Title: Embryogenic versus non-embryogenic callus of Hass avocado (Persea americana): protein changes

Hass avocado callus was started from immature zygotic embryos and maintained on picloram-containing Murashige and Skoog medium in darkness. Cultures that still formed somatic embryos were compared with cultures that had lost this competence during subculture. Avocado regenerates poorly through somatic embryogenesis, so proteins tied to competence are of practical interest.

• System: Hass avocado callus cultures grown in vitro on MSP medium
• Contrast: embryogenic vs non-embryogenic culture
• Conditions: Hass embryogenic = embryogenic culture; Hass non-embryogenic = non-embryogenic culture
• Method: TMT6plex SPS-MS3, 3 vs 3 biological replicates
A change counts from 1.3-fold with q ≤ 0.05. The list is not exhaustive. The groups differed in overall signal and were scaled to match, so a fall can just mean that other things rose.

Of 1437 proteins compared, 171 were higher and 165 lower in “Hass embryogenic” than in “Hass non-embryogenic”.

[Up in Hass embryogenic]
gene_or_accession,protein_name,fold_change
AnLuUN050582,lipid transfer protein 3,8.8-fold
DryUN18396,xyloglucan endotransglycosylase 6,7-fold
FuEuUN039521,"CAP (Cysteine-rich secretory proteins, Antigen 5, and Pathogenesis-related 1 protein) superfamily protein",6-fold
TolUN022975,S-adenosyl-L-methionine-dependent methyltransferases superfamily protein,4.9-fold
AnLuUN080190,MLP-like protein 423,4.7-fold
drymUN037012,Kunitz family trypsin and protease inhibitor protein,4.7-fold
DryUN33954,"beta-1,3-glucanase 1",4.3-fold
PA10021556,"cytochrome P450, family 71, subfamily B, polypeptide 35",4.1-fold
AnLuUN047121,GroES-like zinc-binding alcohol dehydrogenase family protein,4.1-fold
DryUN10257,Peroxidase superfamily protein,3.8-fold
PA10046698_Hass,Glycosyl hydrolase superfamily protein,3.7-fold
DryUN21559,glutathione S-transferase phi 8,3.7-fold
PA10004118,osmotin 34,3.5-fold
AnLuUN068281,temperature-induced lipocalin,3.4-fold
AnLuUN025011,"Lipase/lipooxygenase, PLAT/LH2 family protein",3.2-fold
UN005206_Accession02,NADP-malic enzyme 3,3.2-fold
TolUN005584,Peroxidase superfamily protein,3.2-fold
UN027722_Accession02,Late embryogenesis abundant (LEA) hydroxyproline-rich glycoprotein family,3-fold
DryUN00817,sucrose synthase 3,3-fold
FuEuUN012428,FASCICLIN-like arabinogalactan protein 8,2.9-fold
AnLuUN034975,Aldolase superfamily protein,2.9-fold
FuEuUN008887,"cytochrome P450, family 98, subfamily A, polypeptide 3",2.8-fold
hassUN029102,Curculin-like (mannose-binding) lectin family protein,2.8-fold
DryUN12331,O-methyltransferase 1,2.7-fold
AnLuUN079294,glutathione S-transferase TAU 8,2.7-fold
DryUN06439,serine carboxypeptidase-like 50,2.7-fold
drymUN010612,UDP-Glycosyltransferase superfamily protein,2.7-fold
DryUN07462,serine carboxypeptidase-like 42,2.6-fold
drymUN022975,Peroxidase superfamily protein,2.6-fold
UN027084_Accession02,Quinone reductase family protein,2.6-fold
PA10002723_Hass,SEC14 cytosolic factor family protein / phosphoglyceride transfer family protein,2.6-fold
PA10011591,splicing factor-related,2.5-fold
FuEuUN021440,DNA-damage-repair/toleration protein (DRT102),2.5-fold
hassUN025720,HXXXD-type acyl-transferase family protein,2.5-fold
AnLuUN044154,"cytochrome P450, family 71, subfamily A, polypeptide 22",2.4-fold
hassUN015337,alcohol dehydrogenase 1,2.3-fold
drymUN019750,Co-chaperone GrpE family protein,2.3-fold
DryUN37636,basic chitinase,2.3-fold
FuEuUN017752,2-oxoglutarate (2OG) and Fe(II)-dependent oxygenase superfamily protein,2.2-fold
FuEuUN000357,FUNCTIONS IN: molecular_function unknown,2.2-fold
FuEuUN035399,annexin 7,2.2-fold
TolUN007980,formate dehydrogenase,2.1-fold
hassUN001033,,2.1-fold
SusUN005285,Thiamine pyrophosphate dependent pyruvate decarboxylase family protein,2.1-fold
AnLuUN035495,B-S glucosidase 44,2.1-fold
PA10036322_Hass,Galactose oxidase/kelch repeat superfamily protein,2.1-fold
AnLuUN022696,10-formyltetrahydrofolate synthetase,2-fold
TolUN006094,acyl-activating enzyme 7,2-fold
drymUN012475,guanosine nucleotide diphosphate dissociation inhibitor 1,2-fold
DryUN06284,SNF1-related protein kinase regulatory subunit gamma 1,2-fold
DryUN04957,pyrimidine 2,2-fold
PA10002525_Hass,allene oxide cyclase 4,2-fold
PA10007671,alpha/beta-Hydrolases superfamily protein,2-fold
DryUN15328,Coatomer epsilon subunit,2-fold
hassUN023697,Glutathione S-transferase family protein,1.9-fold
hassUN023265,S-adenosyl-L-methionine-dependent methyltransferases superfamily protein,1.9-fold
DryUN07469,Aldolase-type TIM barrel family protein,1.9-fold
drymUN024470,Peroxidase superfamily protein,1.9-fold
AnLuUN030769,Class I glutamine amidotransferase-like superfamily protein,1.9-fold
DryUN40895,"microsomal glutathione s-transferase, putative",1.9-fold
drymUN007757,Pyruvate kinase family protein,1.9-fold
hassUN028475,Ribonuclease III family protein,1.9-fold
TolUN009721,Calcium-dependent lipid-binding (CaLB domain) family protein,1.9-fold
DryUN03311,phosphofructokinase 3,1.9-fold
hassUN022345,xylose isomerase family protein,1.8-fold
hassUN035389,2-oxoglutarate (2OG) and Fe(II)-dependent oxygenase superfamily protein,1.8-fold
AnLuUN038003,,1.8-fold
hassUN012272,Pyruvate kinase family protein,1.8-fold
AnLuUN003219,oxophytodienoate-reductase 3,1.8-fold
DryUN12085,Zinc-binding dehydrogenase family protein,1.8-fold
PA10006212_Hass,UDP-glucosyl transferase 73B5,1.8-fold
hassUN014234,cinnamate-4-hydroxylase,1.8-fold
DryUN20845,RmlC-like cupins superfamily protein,1.8-fold
FuEuUN013509,NmrA-like negative transcriptional regulator family protein,1.8-fold
UN04030_Drymifolia,D-3-phosphoglycerate dehydrogenase,1.8-fold
SusUN028358,pfkB-like carbohydrate kinase family protein,1.7-fold
drymUN020290,Cyclase family protein,1.7-fold
AnLuUN041788,"GDP-D-mannose 3',5'-epimerase",1.7-fold
FuEuUN011502,heat shock protein 70,1.7-fold
AnLuUN056871,"Oxidoreductase, zinc-binding dehydrogenase family protein",1.7-fold
UN005989_Accession01,Pyruvate kinase family protein,1.7-fold
PA10015273,phosphoserine aminotransferase,1.7-fold
UN09348_Drymifolia,Uncharacterised conserved protein (UCP030210),1.7-fold
DryUN06190,Peptidase M20/M25/M40 family protein,1.7-fold
hassUN009629,Enolase,1.7-fold
PA10012309_Hass,Class I glutamine amidotransferase-like superfamily protein,1.7-fold
FuEuUN009424,allene oxide synthase,1.7-fold
DryUN06456,"homogentisate 1,2-dioxygenase",1.7-fold
UN024769_Accession02,membrane-associated progesterone binding protein 3,1.7-fold
FuEuUN019626,alpha/beta-Hydrolases superfamily protein,1.7-fold
SusUN018282,cystatin B,1.6-fold
hassUN026520,pinoresinol reductase 1,1.6-fold
FuEuUN010760,"cytochrome P450, family 93, subfamily D, polypeptide 1",1.6-fold
DryUN01514,AMP-dependent synthetase and ligase family protein,1.6-fold
DryUN02370,poly(A)-binding protein 5,1.6-fold
DryUN25238,eukaryotic elongation factor 5A-1,1.6-fold
FuEuUN028645,,1.6-fold
TolUN007456,Phosphoglucomutase/phosphomannomutase family protein,1.6-fold
DryUN02589,phosphoglycerate kinase,1.6-fold
PA10004192_Hass,phosphoglucosamine mutase family protein,1.6-fold
AnLuUN008281,calcium-dependent protein kinase 33,1.6-fold
UN003045_Accession02,sucrose synthase 4,1.6-fold
hassUN011252,FUNCTIONS IN: molecular_function unknown,1.6-fold
FuEuUN007660,Phosphofructokinase family protein,1.6-fold
TolUN005597,Pyruvate kinase family protein,1.6-fold
hassUN005288,NAD(P)-binding Rossmann-fold superfamily protein,1.6-fold
hassUN036909,Chalcone-flavanone isomerase family protein,1.6-fold
PA10022080,FAD/NAD(P)-binding oxidoreductase family protein,1.6-fold
hassUN043900,thioredoxin-dependent peroxidase 2,1.5-fold
hassUN012011,NADH:cytochrome B5 reductase 1,1.5-fold
FuEuUN026878,Adenine nucleotide alpha hydrolases-like superfamily protein,1.5-fold
drymUN018963,NAD(P)-binding Rossmann-fold superfamily protein,1.5-fold
TolUN008417,PDI-like 1-1,1.5-fold
hassUN002274,heat shock protein 101,1.5-fold
SusUN008275,Glycine cleavage T-protein family,1.5-fold
AnLuUN009900,Prolyl oligopeptidase family protein,1.5-fold
DryUN15222,Adenine nucleotide alpha hydrolases-like superfamily protein,1.5-fold
TolUN008598,NAD(P)-linked oxidoreductase superfamily protein,1.5-fold
UN003689_Accession02,Thiamine pyrophosphate dependent pyruvate decarboxylase family protein,1.5-fold
drymUN004107,acyl-CoA dehydrogenase-related,1.5-fold
drymUN001829,S-adenosyl-L-homocysteine hydrolase,1.5-fold
drymUN016757,Lactate/malate dehydrogenase family protein,1.5-fold
drymUN000284,Transducin/WD40 repeat-like superfamily protein,1.5-fold
AnLuUN010137,plastidic GLC translocator,1.5-fold
drymUN022742,general regulatory factor 2,1.5-fold
drymUN006842,"Phosphoglycerate mutase, 2,3-bisphosphoglycerate-independent",1.5-fold
AnLuUN034612,serine hydroxymethyltransferase 3,1.5-fold
FuEuUN001511,villin 3,1.5-fold
AnLuUN007625,glycoside hydrolase family 2 protein,1.5-fold
PA10033553,Tetratricopeptide repeat (TPR)-like superfamily protein,1.5-fold
DryUN07674,RAB GDP dissociation inhibitor 2,1.5-fold
DryUN12037,leucoanthocyanidin dioxygenase,1.4-fold
drymUN025261,HSP20-like chaperones superfamily protein,1.4-fold
DryUN09980,S-methyl-5-thioribose kinase,1.4-fold
hassUN014281,"Inositol 1,3,4-trisphosphate 5/6-kinase family protein",1.4-fold
AnLuUN012583,respiratory burst oxidase homolog B,1.4-fold
hassUN011921,UDP-glucose pyrophosphorylase 2,1.4-fold
hassUN007825,tetraticopeptide domain-containing thioredoxin,1.4-fold
DryUN23126,triosephosphate isomerase,1.4-fold
PA10011242_Hass,"Glycosyl transferase, family 35",1.4-fold
UN21061_Drymifolia,ascorbate peroxidase 1,1.4-fold
DryUN07530,monodehydroascorbate reductase 1,1.4-fold
drymUN009597,aldehyde dehydrogenase 5F1,1.4-fold
TolUN024275,20S proteasome alpha subunit C1,1.4-fold
SusUN007002,"Dihydrolipoamide acetyltransferase, long form protein",1.4-fold
DryUN07510,aspartate aminotransferase 5,1.4-fold
hassUN013244,aspartate aminotransferase,1.4-fold
drymUN014503,Dihydrolipoamide succinyltransferase,1.4-fold
AnLuUN057352,S-formylglutathione hydrolase,1.4-fold
drymUN006233,acyl-CoA oxidase 3,1.4-fold
DryUN06723,cystathionine beta-lyase,1.4-fold
PA10004192,branched-chain amino acid aminotransferase 5 / branched-chain amino acid transaminase 5 (BCAT5),1.4-fold
hassUN009030,PDI-like 1-4,1.4-fold
AnLuUN001265,glutamate synthase 1,1.4-fold
SusUN020150,general regulatory factor 3,1.4-fold
DryUN12679,Aldolase superfamily protein,1.4-fold
DryUN03610,enolase 1,1.4-fold
DryUN28956,FK506-binding protein 15 kD-1,1.4-fold
UN012917_Accession01,pyrimidine 1,1.4-fold
hassUN036398,"Ribose 5-phosphate isomerase, type A protein",1.4-fold
TolUN015457,Oxidoreductase family protein,1.4-fold
hassUN011222,general regulatory factor 9,1.4-fold
PA10008427,aldehyde dehydrogenase 6B2,1.4-fold
TolUN007469,Zn-dependent exopeptidases superfamily protein,1.4-fold
FuEuUN006773,vacuolar ATP synthase subunit A,1.4-fold
drymUN016673,Aldolase superfamily protein,1.3-fold
UN056474_Accession02,Thioredoxin superfamily protein,1.3-fold
DryUN04247,hexokinase 3,1.3-fold
hassUN028552,20S proteasome subunit PAA2,1.3-fold
FuEuUN024688,cytochrome B5 isoform B,1.3-fold
drymUN023341,Aldolase-type TIM barrel family protein,1.3-fold

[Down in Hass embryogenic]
gene_or_accession,protein,fold_change
FuEuUN017809,N-terminal nucleophile aminohydrolases (Ntn hydrolases) superfamily protein,5.6-fold
AnLuUN103515,,3.8-fold
drymUN049471,Protein of unknown function (DUF674),3.2-fold
hassUN005771,chloroplast heat shock protein 70-1,3-fold
drymUN026870,Protein of unknown function (DUF674),3-fold
AnLuUN055546,"thiazole biosynthetic enzyme, chloroplast (ARA6) (THI1) (THI4)",3-fold
AnLuUN046817,P-loop containing nucleoside triphosphate hydrolases superfamily protein,2.9-fold
SusUN020751,peptidyl-prolyl cis-trans isomerase / cyclophilin-40 (CYP40) / rotamase,2.6-fold
UN11366_Drymifolia,"cold, circadian rhythm, and rna binding 2",2.6-fold
FuEuUN023783,glycine-rich RNA-binding protein 2,2.6-fold
FuEuUN003328,nucleolin like 1,2.4-fold
drymUN010077,Eukaryotic aspartyl protease family protein,2.4-fold
PA10024512_Hass,RNA binding,2.3-fold
TolUN007124,NAD(P)H dehydrogenase B2,2.3-fold
drymUN029086,beta-ketoacyl reductase 1,2.3-fold
drymUN002699,minichromosome maintenance (MCM2/3/5) family protein,2.2-fold
DryUN16254,proliferating cell nuclear antigen 2,2.2-fold
FuEuUN005681,DEAD box RNA helicase (PRH75),2.2-fold
FuEuUN009311,aspartic proteinase A1,2.2-fold
FuEuUN015523,RNA-binding (RRM/RBD/RNP motifs) family protein,2.1-fold
DryUN13030,Aldolase-type TIM barrel family protein,2.1-fold
UN042178_Accession01,translationally controlled tumor protein,2.1-fold
AnLuUN028239,nitrite reductase 1,2.1-fold
DryUN15547,xyloglucan endotransglucosylase/hydrolase 5,2.1-fold
DryUN19319,Inositol monophosphatase family protein,2-fold
AnLuUN024458,putative mitochondrial RNA helicase 2,2-fold
UN01374_Drymifolia,Chaperone protein htpG family protein,2-fold
FuEuUN003789,FTSH protease 4,2-fold
AnLuUN018925,Dynamin related protein 4C,2-fold
AnLuUN039666,PDI-like 1-2,2-fold
drymUN001101,DegP protease 7,2-fold
SusUN025309,ribosomal protein 5B,2-fold
drymUN005994,XS domain-containing protein / XS zinc finger domain-containing protein-related,1.9-fold
UN003902_Accession01,Minichromosome maintenance (MCM2/3/5) family protein,1.9-fold
drymUN003693,small RNA degrading nuclease 3,1.9-fold
AnLuUN063047,cinnamyl alcohol dehydrogenase 9,1.9-fold
AnLuUN037545,O-Glycosyl hydrolases family 17 protein,1.9-fold
FuEuUN018457,histone deacetylase 3,1.9-fold
DryUN32818,Major facilitator superfamily protein,1.9-fold
AnLuUN032950,Transducin/WD40 repeat-like superfamily protein,1.8-fold
FuEuUN004019,Tetratricopeptide repeat (TPR)-like superfamily protein,1.8-fold
DryUN09023,unknown protein,1.8-fold
hassUN002653,RNA-binding KH domain-containing protein,1.8-fold
DryUN17784,KH domain-containing protein / zinc finger (CCCH type) family protein,1.8-fold
drymUN005279,Trypsin family protein,1.8-fold
AnLuUN029527,Tetratricopeptide repeat (TPR)-like superfamily protein,1.8-fold
DryUN02373,"cytochrome P450, family 86, subfamily A, polypeptide 8",1.8-fold
AnLuUN037233,adenosine kinase,1.7-fold
FuEuUN016800,calcium-binding EF hand family protein,1.7-fold
DryUN08464,RNA-binding KH domain-containing protein,1.7-fold
TolUN042450,arginine/serine-rich 45,1.7-fold
DryUN14576,fibrillarin 1,1.7-fold
UN05703_Drymifolia,tubulin beta 8,1.7-fold
FuEuUN018282,Ribosomal RNA processing Brix domain protein,1.7-fold
PA10028736,Phosphoribulokinase / Uridine kinase family,1.7-fold
PA10011048_Hass,glycine-rich protein,1.7-fold
DryUN09758,NAD(P)-linked oxidoreductase superfamily protein,1.7-fold
hassUN006884,homologue of NAP57,1.7-fold
drymUN014508,RNA-binding (RRM/RBD/RNP motifs) family protein with retrovirus zinc finger-like domain,1.7-fold
drymUN035262,RNA binding,1.6-fold
AnLuUN035191,DNA-directed RNA polymerase family protein,1.6-fold
drymUN021352,,1.6-fold
PA10026726,ZPR1 zinc-finger domain protein,1.6-fold
SusUN015043,cobalt ion binding,1.6-fold
AnLuUN013096,Nuclear transport factor 2 (NTF2) family protein with RNA binding (RRM-RBD-RNP motifs) domain,1.6-fold
drymUN033288,Peptidyl-tRNA hydrolase II (PTH2) family protein,1.6-fold
drymUN010804,recA DNA recombination family protein,1.6-fold
PA10017442,Leucine-rich repeat protein kinase family protein,1.6-fold
AnLuUN007316,Tetratricopeptide repeat (TPR)-like superfamily protein,1.6-fold
DryUN13722,RAB GTPase homolog A1D,1.6-fold
PA10025667_Hass,S-adenosyl-L-methionine-dependent methyltransferases superfamily protein,1.6-fold
PA10013500_Hass,DEAD box RNA helicase family protein,1.6-fold
DryUN43553,Ribosomal protein L7Ae/L30e/S12e/Gadd45 family protein,1.6-fold
hassUN014773,alpha/beta-Hydrolases superfamily protein,1.6-fold
TolUN000274,tetratricopeptide repeat (TPR)-containing protein,1.6-fold
TolUN035235,"Nucleic acid-binding, OB-fold-like protein",1.6-fold
DryUN12638,glycine-rich RNA-binding protein 3,1.6-fold
DryUN00706,,1.6-fold
drymUN012699,unknown protein,1.6-fold
AnLuUN011891,Tetratricopeptide repeat (TPR)-like superfamily protein,1.6-fold
hassUN019461,enoyl-CoA hydratase/isomerase D,1.5-fold
AnLuUN054933,Transducin/WD40 repeat-like superfamily protein,1.5-fold
drymUN009247,RNA-binding KH domain-containing protein,1.5-fold
PA10006060_Hass,Sucrase/ferredoxin-like family protein,1.5-fold
AnLuUN001927,cleavage and polyadenylation specificity factor 160,1.5-fold
PA10000084,cold shock domain protein 1,1.5-fold
SusUN002539,plastid-encoded CLP P,1.5-fold
PA10015724,ssDNA-binding transcriptional regulator,1.5-fold
drymUN003620,P-loop containing nucleoside triphosphate hydrolases superfamily protein,1.5-fold
SusUN009885,eukaryotic initiation factor 4A-III,1.5-fold
TolUN006327,P-loop containing nucleoside triphosphate hydrolases superfamily protein,1.5-fold
hassUN016720,RNA-binding (RRM/RBD/RNP motifs) family protein,1.5-fold
SusUN033135,Ribosomal protein S12/S23 family protein,1.5-fold
drymUN023262,HAL3-like protein A,1.5-fold
PA10027886,ARM repeat superfamily protein,1.5-fold
DryUN16854,Mitochondrial import inner membrane translocase subunit Tim17/Tim22/Tim23 family protein,1.5-fold
TolUN010034,Pyridoxal phosphate (PLP)-dependent transferases superfamily protein,1.5-fold
PA10011183_Hass,HXXXD-type acyl-transferase family protein,1.5-fold
AnLuUN086135,Small nuclear ribonucleoprotein family protein,1.5-fold
AnLuUN015235,HEAT SHOCK PROTEIN 89.1,1.5-fold
PA10007087_Hass,decapping 5,1.5-fold
UN20527_Drymifolia,HSP20-like chaperones superfamily protein,1.5-fold
AnLuUN012496,beta-galactosidase 10,1.5-fold
hassUN060996,Ribosomal L22e protein family,1.5-fold
AnLuUN015734,translocon at the outer membrane of chloroplasts 64-III,1.5-fold
DryUN10308,unknown protein,1.5-fold
TolUN027150,Small nuclear ribonucleoprotein family protein,1.5-fold
AnLuUN029640,root FNR 1,1.5-fold
drymUN026282,nucleotide-rhamnose synthase/epimerase-reductase,1.5-fold
drymUN013879,Tetratricopeptide repeat (TPR)-like superfamily protein,1.5-fold
TolUN025001,translocase of outer membrane 20 kDa subunit 3,1.5-fold
AnLuUN038565,ubiquitin-specific protease 6,1.4-fold
DryUN08570,glutamate dehydrogenase 2,1.4-fold
UN00007_Drymifolia,,1.4-fold
DryUN24696,P-loop containing nucleoside triphosphate hydrolases superfamily protein,1.4-fold
AnLuUN060862,unknown protein,1.4-fold
PA10000091_Hass,Tubulin/FtsZ family protein,1.4-fold
DryUN00070,"splicing factor, putative",1.4-fold
FuEuUN004404,BED zinc finger,1.4-fold
AnLuUN030578,DegP protease 10,1.4-fold
hassUN039550,translocase outer membrane 20-2,1.4-fold
FuEuUN000114,glucan synthase-like 12,1.4-fold
AnLuUN022349,proline-rich spliceosome-associated (PSP) family protein,1.4-fold
AnLuUN077136,peroxiredoxin IIF,1.4-fold
AnLuUN020001,DNAJ heat shock N-terminal domain-containing protein,1.4-fold
hassUN023342,alpha-galactosidase 1,1.4-fold
AnLuUN039731,Ribosomal protein L1p/L10e family,1.4-fold
AnLuUN011464,RNAse l inhibitor protein 2,1.4-fold
AnLuUN008006,eukaryotic translation initiation factor 3A,1.4-fold
DryUN06588,DEAD/DEAH box RNA helicase family protein,1.4-fold
hassUN006121,SHK1 binding protein 1,1.4-fold
UN031533_Accession01,nascent polypeptide-associated complex subunit alpha-like protein 2,1.4-fold
FuEuUN011516,protein-protein interaction regulator family protein,1.4-fold
hassUN007713,TCP-1/cpn60 chaperonin family protein,1.4-fold
DryUN09361,DNAJ homologue 3,1.4-fold
AnLuUN083999,"Nascent polypeptide-associated complex (NAC), alpha subunit family protein",1.4-fold
AnLuUN011229,Zincin-like metalloproteases family protein,1.4-fold
PA10008249,oligouridylate binding protein 1B,1.4-fold
TolUN022625,mago nashi family protein,1.4-fold
PA10004314,Pseudouridine synthase/archaeosine transglycosylase-like family protein,1.4-fold
UN16015_Drymifolia,receptor for activated C kinase 1B,1.4-fold
UN001220_Accession01,translocase of the outer mitochondrial membrane 40,1.4-fold
AnLuUN041093,CTC-interacting domain 11,1.4-fold
AnLuUN048574,Transducin/WD40 repeat-like superfamily protein,1.4-fold
hassUN013106,RNA-binding (RRM/RBD/RNP motifs) family protein,1.4-fold
AnLuUN033924,"GMP synthase (glutamine-hydrolyzing), putative / glutamine amidotransferase, putative",1.4-fold
drymUN016467,peroxin 22,1.4-fold
DryUN09119,RNA-binding (RRM/RBD/RNP motifs) family protein,1.4-fold
drymUN007821,RNA polymerase I-associated factor PAF67,1.4-fold
FuEuUN006573,"Arginyl-tRNA synthetase, class Ic",1.4-fold
AnLuUN015346,RNA-binding (RRM/RBD/RNP motifs) family protein,1.4-fold
TolUN009939,eukaryotic translation initiation factor 3E,1.4-fold
drymUN008069,La protein 1,1.3-fold
drymUN037539,Ribosomal protein L14,1.3-fold
AnLuUN026827,Protein of unknown function (DUF3411),1.3-fold
drymUN035976,Ribosomal protein L22p/L17e family protein,1.3-fold
AnLuUN053760,ribosomal protein L24,1.3-fold
DryUN03366,RNA-binding (RRM/RBD/RNP motifs) family protein,1.3-fold
UN000872_Accession01,Inorganic H pyrophosphatase family protein,1.3-fold
DryUN34626,"Protein of unknown function, DUF538",1.3-fold
AnLuUN015848,RNA helicase family protein,1.3-fold
DryUN04075,proteasome family protein,1.3-fold
DryUN24433,Ribosomal protein S19 family protein,1.3-fold
DryUN08439,metallopeptidase M24 family protein,1.3-fold
hassUN010958,Pyridoxal phosphate (PLP)-dependent transferases superfamily protein,1.3-fold

Several groups of proteins are higher in embryogenic callus. Cell-wall and defence proteins include lipid transfer protein 3, xyloglucan endotransglycosylase 6, peroxidases, osmotin 34 and beta-1,3-glucanase 1. Lignin-branch enzymes include CYP98A3 and O-methyltransferase 1, alongside a late embryogenesis abundant protein. Proteins of DNA replication and RNA processing (PCNA2, an MCM protein, nucleolin, glycine-rich RNA-binding protein 2) are lower, suggesting that non-embryogenic callus proliferates more actively.